## Ribosome biogenesis regulatory protein (BcDNA:LD24586), Drosophila melanogaster

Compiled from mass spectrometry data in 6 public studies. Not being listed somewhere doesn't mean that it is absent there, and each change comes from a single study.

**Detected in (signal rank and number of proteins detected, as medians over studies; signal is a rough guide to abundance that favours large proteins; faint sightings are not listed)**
• prepupa  rank 2700 of 6900 (1 study)
• testis  rank 2900 of 5700 (1 study)
• larva  rank 3500 of 5100 (2 studies, 3400 to 3600)

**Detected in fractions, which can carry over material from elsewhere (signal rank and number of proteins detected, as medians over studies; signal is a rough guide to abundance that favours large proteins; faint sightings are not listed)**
• Kc167 cells, nucleus  rank 220 of 3600 (1 study)
• L2-4 cells, final pellet  rank 490 of 3300 (1 study)
• embryo, nucleus  rank 740 of 3600 (1 study)
• L2-4 cells, cytoplasm  rank 800 of 3300 (1 study)
• L2-4 cells, chromatin  rank 970 of 3400 (1 study)